## CREB1 Cyclic AMP-responsive element-binding protein 1 in Homo sapiens (entries 1 to 240 of 480)

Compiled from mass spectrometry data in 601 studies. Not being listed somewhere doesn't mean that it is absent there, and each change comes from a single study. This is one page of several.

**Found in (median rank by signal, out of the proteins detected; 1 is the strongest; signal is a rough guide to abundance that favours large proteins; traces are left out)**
- myotubes — #390 of 4800 (1 study)
- Flp-In T-REx 293 cells — #720 of 8300 (1 study)
- OPM-2 cells — #1000 of 8100 (1 study)
- telencephalic organoids — #890 of 5900 (1 study)
- LP-1 cells — #1100 of 8100 (1 study)
- mammary epithelial and breast cancer cell lines — #830 of 4300 (1 study)
- medulloblastoma tumor — #1200 of 8300 (1 study)
- Mast97 cells — #1300 of 8700 (1 study)
- T24 cells — #1100 of 6100 (2 studies, 1000 to 1100)
- SupT1 cells — #680 of 2300 (1 study)
- tonsil — #1000 of 5000 (1 study)
- KCNR cells — #1400 of 8700 (1 study)
- SNU-387 cells — #1200 of 6300 (2 studies, 760 to 1700)
- BEAS-2B cells — #1100 of 5200 (2 studies, 840 to 1500)
- KM12SM cells — #1300 of 6700 (1 study)
- germinal vesicle oocytes — #1200 of 6000 (1 study)
- iPSC-derived dopaminergic neurons — #1500 of 8800 (1 study)
- MAST109 cells — #1500 of 8700 (1 study)
- KM12C cells — #1400 of 6800 (1 study)
- oral squamous cell carcinoma — #1100 of 4600 (1 study)
- T-ALL cells — #1500 of 7500 (1 study)
- hematopoietic stem cells — #1000 of 3500 (1 study)
- spleen — #980 of 3200 (1 study)
- melanoma tumor — #900 of 2700 (1 study)
- chorionic villus — #450 of 680 (1 study)
- leukemic stem/progenitor cells — #1500 of 7800 (1 study)
- CD3+ T cells — #980 of 3100 (1 study)
- CD4+ T cells — #1600 of 7700 (3 studies, 830 to 2200)
- mobilized peripheral blood CD34+ cells — #1600 of 8300 (1 study)
- BeWo b30 cells — #1200 of 4000 (1 study)
- frontal lobe — #990 of 3000 (1 study)
- chronic lymphocytic leukemia cells — #1200 of 4000 (2 studies, 780 to 1600)
- HCT-15 cells — #1500 of 5900 (2 studies, 500 to 2400)
- regulatory T cells — #1100 of 3100 (1 study)
- double-positive cells — #1500 of 5800 (1 study)
- medulloblastoma — #1700 of 7700 (2 studies, 1200 to 2200)
- neurons — #1500 of 5800 (1 study)
- iPSC-derived midbrain progenitor cells — #1600 of 6700 (1 study)
- microglia — #1700 of 7200 (1 study)
- mammary xenograft tumor (Homo sapiens with Mus musculus) — #1800 of 8100 (1 study)
- B cells — #890 of 2000 (1 study)
- T cells — #1200 of 3700 (5 studies, 1000 to 1600)
- ventricular zone — #1000 of 2600 (1 study)
- conventional CD4+ T cells — #1200 of 3000 (1 study)
- THP-1 macrophages — #1600 of 5200 (4 studies, 650 to 2600)
- 22Rv1 cells — #1700 of 6000 (3 studies, 500 to 2300)
- peripheral blood AML blasts — #1600 of 5500 (1 study)
- AML cells — #1700 of 5700 (3 studies, 870 to 2700)
- HGEK-16 gingival keratinocytes (Homo sapiens with Aggregatibacter aphrophilus with Aggregatibacter actinomycetemcomitans) — #1300 of 3300 (1 study)
- lung tumor — #1900 of 6800 (2 studies, 1200 to 2500)
- colon organoids — #1900 of 7500 (1 study)
- naive B cells — #1300 of 3300 (2 studies, 770 to 1800)
- AMO-1 cells — #1600 of 5300 (1 study)
- CD8+ CAR-T cells — #1800 of 6400 (1 study)
- HGEK-16 gingival keratinocytes (Homo sapiens with Aggregatibacter aphrophilus) — #1300 of 3300 (1 study)
- peripheral blood leukemia cells — #1700 of 5600 (3 studies, 1700 to 2400)
- cortical plate — #1200 of 2600 (1 study)
- HGEK-16 gingival keratinocytes — #1300 of 3100 (1 study)
- imBMEP-A cells — #1400 of 3500 (1 study)
- PSN1 cells — #2200 of 8900 (1 study)
- CD4+ CAR-T cells — #1700 of 5100 (1 study)
- EBC-1 cells — #1700 of 5000 (2 studies, 1400 to 2000)
- HEL cells — #1800 of 5500 (1 study)
- monocytes — #1300 of 3000 (3 studies, 1200 to 1500)
- stem cell-derived islets — #1700 of 4700 (1 study)
- HGEK-16 gingival keratinocytes (Homo sapiens with Aggregatibacter actinomycetemcomitans) — #1400 of 3300 (1 study)
- fibroblasts — #1900 of 6000 (4 studies, 1500 to 4800)
- hESC-derived organoids — #2100 of 7200 (1 study)
- naive T cells — #1800 of 5400 (1 study)
- H460 cells — #2000 of 6500 (1 study)
- choroid plexus organoids — #2000 of 6300 (1 study)
- prostate cancer cells — #2300 of 8400 (2 studies, 2200 to 2400)
- intermediate monocytes — #1600 of 4100 (1 study)
- Huh7 xenograft tumor (Homo sapiens with Mus musculus) — #1700 of 4400 (1 study)
- pancreas — #2000 of 6200 (1 study)
- tumor — #2000 of 6200 (1 study)
- HLE-B3 cells — #1800 of 4600 (1 study)
- valve interstitial cells — #2300 of 7600 (1 study)
- MD55A3 cells — #2300 of 7700 (1 study)
- cerebral organoids — #2300 of 7200 (4 studies, 1600 to 3500)
- PC-3 cells — #2200 of 6900 (3 studies, 1100 to 4700)
- Burkitt lymphoma tumor — #1900 of 4900 (1 study)
- memory T cells — #2000 of 5500 (1 study)
- granulosa cells — #2000 of 5700 (1 study)
- umbilical cord blood — #1300 of 2200 (1 study)
- CD8+ T cells — #1400 of 2400 (2 studies, 1100 to 1600)
- HSC-6 cells — #1600 of 3200 (1 study)
- thymus — #1600 of 3100 (1 study)
- intestine — #1300 of 2200 (1 study)
- embryonic stem cells — #2400 of 7200 (5 studies, 940 to 4300)
- A375R cells — #2200 of 5600 (1 study)
- exocrine pancreas — #2200 of 5800 (2 studies, 1400 to 3000)
- U2OS cells — #2500 of 7400 (9 studies, middle half 2000 to 3400)
- brain organoids (Homo sapiens with Oropouche virus) — #2100 of 5200 (1 study)
- motor cortex — #1600 of 3000 (1 study)
- amniotic fluid cells — #1500 of 2700 (1 study)
- glioma stem cells — #2700 of 8500 (2 studies, 2600 to 2800)
- THP-1 cells — #2200 of 5900 (9 studies, middle half 1500 to 2800)
- neural stem cells — #2700 of 8400 (2 studies, 1300 to 4000)
- NCI-H292 cells — #2200 of 6000 (1 study)
- skin-derived mast cells — #1900 of 4100 (1 study)
- proximal tubular epithelial cells — #2300 of 6400 (1 study)
- BE(2)-C cells — #2500 of 7400 (1 study)
- neutrophils — #1600 of 2900 (2 studies)
- iPSC-derived astrocytes (Homo sapiens with JC polyomavirus) — #2600 of 7600 (1 study)
- 451Lu cells — #1900 of 4000 (1 study)
- LNCaP cells — #2300 of 6000 (3 studies, 2000 to 3300)
- blood neutrophils — #1900 of 3900 (8 studies, middle half 1400 to 2300)
- iPSC-derived cardiomyocytes — #2400 of 6300 (4 studies, 1300 to 2900)
- N/TERT-1 keratinocytes — #2500 of 6900 (1 study)
- Hs 578T cells — #2300 of 5600 (2 studies, 2200 to 2300)
- epidermis — #1500 of 2600 (1 study)
- RPE-1 cells — #2000 of 4600 (1 study)
- teratoma — #1800 of 3400 (1 study)
- LGG275 astrocytoma cells — #2200 of 5300 (1 study)
- mesangial cells — #2500 of 6800 (1 study)
- HEK293 cells — #2600 of 7000 (29 studies, middle half 2100 to 3300)
- lung — #2400 of 5800 (5 studies, 1900 to 5600)
- colorectal tumor — #2800 of 8000 (2 studies, 2400 to 3200)
- SeAx cells — #1800 of 3500 (1 study)
- SiHa cells (Homo sapiens with Human papillomavirus type 16) — #2000 of 3900 (1 study)
- SK-N-BE(2)-C cells — #2200 of 4700 (1 study)
- cartilage chondrocytes — #1800 of 3100 (1 study)
- HMy2.C1R cells — #2800 of 7700 (1 study)
- peripheral blood leukocytes — #2000 of 4100 (1 study)
- colon cancer cells — #2500 of 6100 (1 study)
- kidney organoids — #2000 of 3800 (2 studies, 1700 to 2200)
- kidney — #2200 of 4700 (2 studies, 1700 to 2700)
- breast tumor — #2200 of 4900 (3 studies, 1200 to 3400)
- OV231 cells — #2700 of 7200 (1 study)
- Jurkat cells — #2800 of 7500 (6 studies, 2100 to 3200)
- brain — #2500 of 6300 (1 study)
- monocyte-derived macrophages — #2400 of 5800 (3 studies, 1500 to 3100)
- dermal fibroblasts — #2400 of 5700 (4 studies, 1100 to 3300)
- iPSC-derived cardioids — #2200 of 4600 (1 study)
- transplanted colon organoids — #2200 of 4700 (1 study)
- HEK293T cells — #2600 of 6700 (24 studies, middle half 1900 to 3200)
- Huh7 cells — #2700 of 7300 (8 studies, middle half 1700 to 3500)
- SW480 cells — #2700 of 6900 (5 studies, 1200 to 4100)
- DLD-1 cells — #2800 of 7800 (4 studies, 2500 to 3400)
- H1299 cells — #2800 of 7300 (3 studies, 2200 to 3500)
- MOLT-4 cells — #2400 of 5600 (2 studies, 2100 to 2800)
- skin — #2400 of 5300 (2 studies, 2300 to 2400)
- H441 cells — #2800 of 7600 (3 studies, 720 to 3200)
- iPSC-derived retinal pigment epithelium — #2800 of 7600 (1 study)
- HepG2 cells — #2900 of 7800 (12 studies, middle half 2500 to 3600)
- KYSE-270 cells — #3000 of 8300 (1 study)
- SK-MEL-147 cells — #2900 of 8000 (1 study)
- HMC3 cells — #3000 of 8200 (1 study)
- pluripotent stem cells — #2500 of 5600 (1 study)
- lung adenocarcinoma cells — #2800 of 7100 (2 studies, 2400 to 3200)
- pancreatic islets — #2800 of 6900 (1 study)
- pheochromocytoma cells — #2000 of 3600 (1 study)
- Ramos cells — #2700 of 6600 (3 studies, 2000 to 3600)
- ovarian tumor — #3000 of 8100 (2 studies, 2800 to 3200)
- pancreatic cancer cells — #2600 of 5900 (2 studies, 2200 to 2900)
- iPSC-derived podocytes — #1900 of 3400 (1 study)
- SK-OV-3 cells — #2300 of 4800 (3 studies, 1700 to 2400)
- MDA-MB-231 cells — #2400 of 5400 (18 studies, middle half 1900 to 3000)
- tumor pericytes — #2500 of 5600 (1 study)
- 1321N1 cells — #3500 of 11000 (1 study)
- Merkel cell carcinoma xenograft tumor (Homo sapiens with Mus musculus) — #3500 of 11000 (1 study)
- SUM159PT cells — #2700 of 6400 (2 studies, 1700 to 3700)
- SU.86.86 cells — #3000 of 7900 (1 study)
- SH-SY5Y cells — #2900 of 7500 (10 studies, middle half 2200 to 3400)
- neural progenitor cells — #2700 of 6500 (2 studies, 760 to 4700)
- A431 cells — #3000 of 8000 (2 studies, 2700 to 3400)
- SKOV3-IP1 cells — #2700 of 6300 (1 study)
- iPSC-derived midbrain dopaminergic neurons — #2800 of 6800 (2 studies, 2200 to 3400)
- coronary artery endothelial cells — #2400 of 4800 (2 studies, 2200 to 2500)
- iPSC-derived macrophages — #2900 of 7200 (2 studies, 2500 to 3300)
- Ewing sarcoma cells — #2900 of 7300 (1 study)
- astrocytes (Homo sapiens with Human immunodeficiency virus 1 with Severe acute respiratory syndrome coronavirus 2) — #2600 of 5600 (1 study)
- ARPE-19 cells — #3100 of 8300 (1 study)
- thyroid gland — #2200 of 4100 (2 studies)
- JHOC-5 cells — #2900 of 6900 (2 studies, 2600 to 3100)
- MCF-7 cells — #2700 of 5900 (15 studies, middle half 2200 to 3800)
- PEO1 cells — #2800 of 6300 (1 study)
- iPSC-derived cortical neurons — #2600 of 5500 (2 studies, 2000 to 3200)
- LPS141 cells — #3200 of 8200 (1 study)
- thoracic aorta — #2900 of 6800 (1 study)
- MM.1S cells — #2900 of 6800 (3 studies, 2200 to 4500)
- A549-hACE2 cells — #2900 of 6700 (1 study)
- MV4-11 cells — #3000 of 7400 (3 studies, 1600 to 5100)
- BLM cells — #3100 of 7700 (1 study)
- MRC-5 cells — #2100 of 3500 (1 study)
- colorectal adenoma — #2500 of 5200 (2 studies, 2200 to 2900)
- NT2-D1 cells — #2500 of 5000 (1 study)
- A549-hACE2 cells (Homo sapiens with Severe acute respiratory syndrome coronavirus 2) — #2900 of 6700 (1 study)
- melanoma — #3100 of 7300 (3 studies, 2800 to 4500)
- K562 cells — #3100 of 7300 (13 studies, middle half 2100 to 3800)
- SW1463 cells — #3300 of 8600 (1 study)
- Kasumi-1 cells — #2300 of 4200 (1 study)
- induced pluripotent stem cells — #3200 of 7800 (11 studies, middle half 2700 to 3400)
- A2780 cells — #3100 of 7300 (3 studies, 2500 to 4100)
- astrocytes (Homo sapiens with Severe acute respiratory syndrome coronavirus 2) — #2700 of 5600 (1 study)
- COR-L24 cells — #3300 of 8500 (1 study)
- OMM2.3 cells — #2100 of 3300 (1 study)
- HT-1080 cells — #2900 of 6200 (2 studies, 1000 to 4700)
- SCC-25 cells — #2100 of 3300 (1 study)
- TT cells — #3300 of 8100 (1 study)
- cholangiocytes — #3200 of 7500 (1 study)
- NALM-6 cells — #3300 of 8100 (1 study)
- colon — #2400 of 4400 (4 studies, 1300 to 3200)
- HFFF-TERT fibroblasts (Homo sapiens with human cytomegalovirus) — #2800 of 5800 (1 study)
- MIA PaCa-2 cells — #3000 of 6500 (4 studies, 2600 to 3200)
- IGROV1 cells — #2700 of 5200 (1 study)
- SW1990 cells — #3100 of 7000 (1 study)
- KURAMOCHI cells — #2700 of 5100 (1 study)
- head and neck squamous cell carcinoma tumor — #3600 of 9200 (1 study)
- T-REx-293 cells — #3100 of 7100 (2 studies, 2900 to 3400)
- CD34+ hematopoietic stem/progenitor cells — #3200 of 7000 (1 study)
- brain microvascular endothelial cells — #2600 of 4900 (3 studies, 1900 to 2700)
- ERα-CALUX cells — #2600 of 4700 (1 study)
- ES-2 cells — #2600 of 4800 (1 study)
- U937 cells — #2700 of 4900 (3 studies, 2100 to 4000)
- EGI-1 cells — #2900 of 5800 (1 study)
- dermal microvascular endothelial cells — #3100 of 6700 (2 studies, 2600 to 3700)
- OVCAR-3 cells — #3600 of 8700 (2 studies, 3000 to 4200)
- cardiac fibroblasts — #2400 of 3900 (1 study)
- stem cell-derived cerebral organoids — #2900 of 5600 (1 study)
- SK-N-BE(2) cells (Homo sapiens with Human alphaherpesvirus 3) — #2900 of 5600 (1 study)
- peripheral blood mononuclear cells — #2400 of 3700 (2 studies, 1200 to 3600)
- HT-29 cells — #3500 of 8300 (4 studies, 1300 to 4500)
- AC16 cells — #3100 of 6500 (2 studies, 2900 to 3400)
- iPSC-derived endothelial cells — #3200 of 6700 (1 study)
- EA.hy926 cells — #3500 of 7900 (2 studies, 3400 to 3500)
- white matter — #2400 of 3600 (1 study)
- cortical organoids — #2700 of 4900 (2 studies, 2400 to 3100)
- endometrium — #2500 of 4000 (1 study)
- HEK293 Flp-In cells — #3600 of 8400 (1 study)
- endothelial colony forming cells — #3600 of 8300 (1 study)
- VL-17A cells — #3100 of 6100 (1 study)
- HAP1 cells — #3300 of 7100 (7 studies, 1500 to 4000)
- articular chondrocytes — #3400 of 7200 (1 study)
- OVCAR-8 cells — #3100 of 6000 (1 study)
- HCT116 cells — #3100 of 6000 (21 studies, middle half 2600 to 4100)
- A549 cells — #3300 of 6900 (14 studies, middle half 2500 to 3900)
- glioblastoma — #3200 of 6400 (3 studies, 2100 to 4000)
- stem cell-derived cardiomyocyte aggregates — #2500 of 4000 (1 study)